**3-Methylhistidine**

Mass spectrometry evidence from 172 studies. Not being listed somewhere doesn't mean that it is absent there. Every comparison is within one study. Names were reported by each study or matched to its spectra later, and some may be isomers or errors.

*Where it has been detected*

• blood plasma (Homo sapiens): 27 studies
• blood serum (Mus musculus): 15 studies
• blood serum (Homo sapiens): 14 studies
• blood plasma (Mus musculus): 11 studies
• urine (Homo sapiens): 9 studies
• feces (Homo sapiens): 8 studies
• liver (Mus musculus): 8 studies
• heart (Mus musculus): 6 studies
• gastrocnemius muscle (Mus musculus): 4 studies
• feces (Mus musculus): 4 studies
• feces (microbial community with Homo sapiens): 4 studies
• cecal contents (Mus musculus): 3 studies
• blood plasma (Rattus norvegicus): 3 studies
• skeletal muscle (Bos taurus): 2 studies
• brain (Mus musculus): 2 studies
• skeletal muscle (Mus musculus): 2 studies
• urine (Mus musculus with Clostridium sporogenes): 2 studies
• urine (Mus musculus): 2 studies
• kidney (Mus musculus): 2 studies
• frontal cortex (Mus musculus): 2 studies
• hippocampus (Mus musculus): 2 studies
• hippocampus (Rattus norvegicus): 2 studies
• right ventricle (Rattus norvegicus): 2 studies
• liver (Rattus norvegicus): 2 studies
• whole body (Apis mellifera): 1 study
• adipose tissue (Bos taurus): 1 study
• blood serum (Bos taurus): 1 study
• L1 larva (Caenorhabditis elegans): 1 study
• MDCK cells (Canis lupus familiaris): 1 study
• blood plasma (Capra hircus): 1 study
• milk (Capra hircus): 1 study
• brain (Danio rerio): 1 study
• eye (Danio rerio): 1 study
• fin (Danio rerio): 1 study
• heart (Danio rerio): 1 study
• intestine (Danio rerio): 1 study
• liver (Danio rerio): 1 study
• muscle (Danio rerio): 1 study
• blood serum (Danio rerio): 1 study
• head (Drosophila melanogaster): 1 study
• cultured cells (Eggerthella lenta): 1 study
• cultured cells (Fusobacterium nucleatum): 1 study
• fish muscle (Gadus morhua): 1 study
• scalp (Homo sapiens): 1 study
• bone marrow plasma (Homo sapiens): 1 study
• skeletal muscle (Homo sapiens): 1 study
• skin fibroblasts (Homo sapiens): 1 study
• blood serum (Homo sapiens with Plasmodium falciparum): 1 study
• liver (Homo sapiens): 1 study
• melanoma xenograft tumor (Homo sapiens with Mus musculus): 1 study
• intestinal lumen (Homo sapiens): 1 study
• stool (Homo sapiens): 1 study
• neutrophils (Homo sapiens): 1 study
• thyroid (Homo sapiens): 1 study
• fallopian tube epithelial cells (Homo sapiens): 1 study
• ovarian cancer cells (Homo sapiens): 1 study
• A549 cells (Homo sapiens): 1 study
• A549 cells (Homo sapiens with Rickettsia parkeri): 1 study
• amniotic fluid (Homo sapiens): 1 study
• esophagus (Homo sapiens): 1 study
• red blood cells (Homo sapiens): 1 study
• cerebrospinal fluid (Homo sapiens): 1 study
• tear fluid (Homo sapiens): 1 study
• U2OS cells (Homo sapiens): 1 study
• HEK293T cells (Homo sapiens): 1 study
• T cells (Homo sapiens): 1 study
• vitreous humor (Homo sapiens): 1 study
• IMR-90 cells (Homo sapiens): 1 study
• cerebellum (Homo sapiens): 1 study
• lymphoblastoid cell lines (Homo sapiens): 1 study
• iPSC-derived neural progenitor cells (Homo sapiens): 1 study
• liver (Macaca fascicularis): 1 study
• hepatic portal vein serum (Macaca fascicularis): 1 study
• fish muscle (Mallotus villosus): 1 study
• skeletal muscle (Meleagris gallopavo): 1 study
• ground meat (Meleagris gallopavo): 1 study
• cecal contents (Mesocricetus auratus): 1 study
• gut (Mus musculus): 1 study
• feces (Mus musculus with Bacteroides acidifaciens): 1 study
• feces (Mus musculus with Clostridia): 1 study
• feces (Mus musculus with Escherichia coli): 1 study
• cecal contents (Mus musculus with Clostridioides difficile): 1 study
• soleus muscle (Mus musculus): 1 study
• lung (Mus musculus): 1 study
• kidney cortex (Mus musculus): 1 study
• anterior cortex (Mus musculus): 1 study
• urine (Mus musculus with Bacteroides thetaiotaomicron with Collinsella aerofaciens with Eubacterium rectale with Parabacteroides distasonis with Edwardsiella tarda): 1 study
• urine (Mus musculus with Bacteroides thetaiotaomicron with Collinsella aerofaciens with Eubacterium rectale with Parabacteroides distasonis with Edwardsiella tarda with Clostridium sporogenes): 1 study
• urine (Mus musculus with Bacteroides thetaiotaomicron): 1 study
• urine (Mus musculus with Citrobacter portucalensis): 1 study
• blood plasma (Mus musculus with Plasmodium chabaudi): 1 study
• brown adipose tissue (Mus musculus): 1 study
• tumor-infiltrating neutrophils (Mus musculus): 1 study
• cecum (Mus musculus): 1 study
• cecum (Mus musculus with microbial community): 1 study
• intestinal epithelial cells (Mus musculus): 1 study
• Fh1fl/fl cells (Mus musculus): 1 study
• Fh1-/- cells (Mus musculus): 1 study
• macrophages (Mus musculus): 1 study
• dorsal root ganglion (Mus musculus): 1 study
• cultured kidney cells (Mus musculus): 1 study
• embryonic liver (Mus musculus): 1 study
• embryonic cerebrospinal fluid (Mus musculus): 1 study
• colon mucosa (Mus musculus): 1 study
• cortex (Mus musculus): 1 study
• stomach contents (Mus musculus): 1 study
• proximal small intestine contents (Mus musculus): 1 study
• mid small intestine contents (Mus musculus): 1 study
• distal small intestine contents (Mus musculus): 1 study
• colon contents (Mus musculus): 1 study
• white adipose tissue (Mus musculus): 1 study
• amygdala (Mus musculus): 1 study
• cerebral cortex (Mus musculus): 1 study
• lung tumor-derived cell lines (Mus musculus): 1 study
• 3T3-L1 cells (Mus musculus): 1 study
• CD4+ T cells (Mus musculus): 1 study
• astrocytes (Mus musculus): 1 study
• tail muscle (Oncorhynchus mykiss): 1 study
• skeletal muscle (Oryctolagus cuniculus): 1 study
• kidney cortex (Rattus norvegicus): 1 study
• kidney outer medulla (Rattus norvegicus): 1 study
• urine (Rattus norvegicus): 1 study
• kidney (Rattus norvegicus): 1 study
• brown adipose tissue (Rattus norvegicus): 1 study
• cortex (Rattus norvegicus): 1 study
• hypothalamus (Rattus norvegicus): 1 study
• gastrocnemius muscle (Rattus norvegicus): 1 study
• skeletal muscle (vastus lateralis) (Rattus norvegicus): 1 study
• heart (Rattus norvegicus): 1 study
• adrenal gland (Rattus norvegicus): 1 study
• colon (Rattus norvegicus): 1 study
• spleen (Rattus norvegicus): 1 study
• ovary (Rattus norvegicus): 1 study
• lung (Rattus norvegicus): 1 study
• small intestine (Rattus norvegicus): 1 study
• white adipose tissue (Rattus norvegicus): 1 study
• vena cava (Rattus norvegicus): 1 study
• cerebrospinal fluid (Rattus norvegicus): 1 study
• blood serum (Rattus norvegicus): 1 study
• pelvic floor muscle (Rattus sp.): 1 study
• cultured cells (Trypanosoma brucei brucei): 1 study
• cultured cells (Veillonella parvula): 1 study
• gut (microbial community with Mus musculus): 1 study
• small intestine contents (microbial community with Mus musculus): 1 study
• cecal contents (microbial community with Mus musculus): 1 study
• feces (microbial community with Mus musculus): 1 study

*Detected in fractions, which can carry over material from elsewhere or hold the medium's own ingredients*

• CAR-T cells, culture medium (Homo sapiens): 1 study
• lymphoblastoid cell lines, culture medium (Homo sapiens): 1 study
• neural progenitor cells, culture medium (Homo sapiens): 1 study
• culture medium (Mus musculus): 1 study
• HEC-1-A cells, culture medium (Streptococcus pyogenes with Homo sapiens): 1 study
• cultured cells, culture medium (Veillonella parvula): 1 study

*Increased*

• MDI differentiation day 4 vs undifferentiated, in mouse 3T3-L1 cells: 1.7-fold (n=3)
• IL-1α plus S3QEL1.2 vs IL-1α alone, in primary astrocytes cultured from cortex and hippocampus of postnatal wild-type mice: 1.7-fold (n=4)
• long-chain triglyceride ketogenic diet vs control diet, in plasma of mice bearing A375 human melanoma xenografts: 2-fold (n=11)
• LCT-MCT ketogenic diet vs control diet, in plasma of mice bearing A375 human melanoma xenografts: 1.8-fold (n=10)
• LCT-MCT ketogenic diet vs control diet, in plasma of mice bearing WM3000 human melanoma xenografts: 1.5-fold (n=12)
• mdx vs wild type, both without stress, in blood plasma of adult male C57BL/10 wild-type and mdx mice: 1.9-fold (n=8)
• mdx vs wild type, both after scruff stress, in blood plasma of adult male C57BL/10 wild-type and mdx mice: 2.7-fold (n=8)
• high-fat diet vs chow diet, in cardiac puncture plasma of male C57BL/6J mice: 1.6-fold (n=8)
• high-fat diet vs chow diet, in portal vein plasma of male C57BL/6J mice: 1.7-fold (n=7)
• 8% hypoxia for 2 days vs normoxia, in serum of mice: 1.8-fold (n=8)
• 15% frankfurter diet vs chow control, in serum of female Apc Min/+ mice: 2.1-fold (n=9)
• DSS colitis (1.5% DSS for 5 days) vs control, in cecal contents of C57BL/6 mice: 12-fold (n=5)
• fiber-rich vs fiber-free diet, both germ-free, in cecal contents of germ-free BALB/c mice: 3.6-fold (n=4)
• fiber-rich vs fiber-free diet, both colonized with 14SM, in cecal contents of BALB/c mice colonized with a 14-member synthetic human gut microbiota: 8.5-fold (n=4)
• 14SM colonization vs germ-free, both on fiber-rich diet, in cecal contents of BALB/c mice colonized with a 14-member synthetic human gut microbiota vs cecal contents of germ-free BALB/c mice: 2.2-fold (n=4)
• 48 h vs 6 h of growth in Mega-R medium, in anaerobic liquid cultures of Eggerthella lenta (cells and medium): 1.7-fold (n=3)
• Altered Schaedler flora colonization vs germ-free, in feces of adult male C57BL/6 mice: 2.4-fold (n=6)
• specific pathogen free microbiota vs germ-free, in feces of adult male C57BL/6 mice: 6.7-fold (n=6)
• glial Ak1 knockdown vs control, in heads of adult Drosophila melanogaster: 1.6-fold (n=3)
• Dars2 knockout vs control, both Dars2 fl/fl mice given tamoxifen, in intestinal epithelial cells from the proximal small intestine of adult Dars2 fl/fl mice: 1.9-fold (n=8)
• daytime feeding vs night feeding, collected at ZT23, in liver of adult male C57BL/6 mice: 2-fold (n=3)
• ozone vs air, both on control water, in lung tissue of adult male C57BL/6J mice: 2.8-fold (n=8)
• long-chain triglyceride ketogenic diet vs control diet, in A375 human melanoma xenograft tumors in mice: 2.7-fold (n=12)
• LCT-MCT ketogenic diet vs control diet, in A375 human melanoma xenograft tumors in mice: 2.1-fold (n=10)
• muscle insulin receptor and IGF-1 receptor double knockout vs control, in skeletal muscle of mice: 2.4-fold (n=6)
• CLP sepsis (24 h) vs sham surgery, both given serine, in white adipose tissue of mice: 2.4-fold (n=4)

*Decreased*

• Idh3b siRNA vs control siRNA, day 7 of differentiation, in mouse 3T3-L1 cells: 2-fold (n=3)
• low-dose glucagon vs placebo, both at 71 h of infusion, in blood plasma of healthy adults with overweight or obesity: 2.1-fold (n=10)
• high-dose glucagon vs placebo, both at 71 h of infusion, in blood plasma of healthy adults with overweight or obesity: 1.8-fold (n=10)
• enteral nutrition diet vs omnivore diet, day 5, in blood plasma of healthy adult volunteers: 11-fold (n=9)
• vegan diet vs omnivore diet, day 5, in blood plasma of healthy adult volunteers: 19-fold (n=9)
• 4-day vegetarian diet vs habitual omnivorous diet, in blood plasma of healthy omnivorous adult women: 14-fold (n=35)
• moderate/severe vs mild disease activity at week 0, in blood plasma of children with ulcerative colitis: 1.8-fold (n=10)
• young (8-12 weeks) vs adult (24-28 weeks), both on chow diet, in blood plasma of male C57BL/6 mice: 1.6-fold (n=10)
• weight-stable pancreatic cancer vs control patients, in blood serum of adult patients undergoing abdominal surgery: 1.7-fold (n=10)
• cholelithiasis with Liver Qi Stagnation syndrome vs healthy, in serum of adults with cholelithiasis vs serum of adults: 2.5-fold (n=30)
• cholelithiasis with Liver-Gallbladder Damp-Heat syndrome vs healthy, in serum of adults with cholelithiasis vs serum of adults: 4-fold (n=28)
• ad libitum vs isocaloric feeding, both non-cachectic C26, in serum of adult male CD2F1 mice bearing C26 colon carcinoma tumors: 1.9-fold (n=10)
• streptomycin treatment vs untreated, in cecal contents of adult C57BL/6 mice: 2.2-fold (n=4)
• amoxicillin vs vehicle, in luminal contents of the distal small intestine of C57BL/6 mice: 1.7-fold (n=6)
• Bacteroides acidifaciens colonization vs germ-free, in feces of germ-free C57BL/6 mice: 3.1-fold (n=4)
• Escherichia coli colonization vs germ-free, in feces of germ-free C57BL/6 mice: 1.5-fold (n=3)
• exclusive enteral nutrition diet vs omnivore diet, in stool of healthy adult volunteers: 10-fold (n=10)
• vegan diet vs omnivore diet, in stool of healthy adult volunteers: 16-fold (n=8)
• week 4 vs week 1 after diagnosis, in stool of people with primary Clostridioides difficile infection: 2.4-fold (n=36)
• high-cellulose purified diet with 8% inulin vs low-fiber purified diet, both with anti-PD-1, in feces of female C57BL/6J mice bearing subcutaneous tumors: 2.3-fold (n=6)
• starvation (4 h) vs feeding (4 h), both empty vector RNAi, in L1 larvae of Caenorhabditis elegans: 2-fold (n=3)
• intermittent fasting vs ad libitum feeding, in wild-type mice, in liver of adult mice: 2.1-fold (n=4)
• severe vs mild COVID-19, in neutrophils isolated from human blood: 4.6-fold (n=26)
• pancreatic cancer weight stable vs control, in skeletal muscle biopsies from human patients: 1.8-fold (n=10)
• pancreatic cancer with weight loss (cachexia) vs control, in skeletal muscle biopsies from human patients: 2.1-fold (n=10)
• Ndufs4 knockout vs wild type, in urine of fasted male mice: 1.6-fold (n=25)
• 4-day vegetarian diet vs habitual omnivorous diet, in urine of healthy omnivorous adult women: 15-fold (n=35)
• cholelithiasis with Liver Qi Stagnation syndrome vs healthy, in urine of adults with cholelithiasis vs urine of adults: 2.9-fold (n=30)
• cholelithiasis with Liver-Gallbladder Damp-Heat syndrome vs healthy, in urine of adults with cholelithiasis vs urine of adults: 4.1-fold (n=28)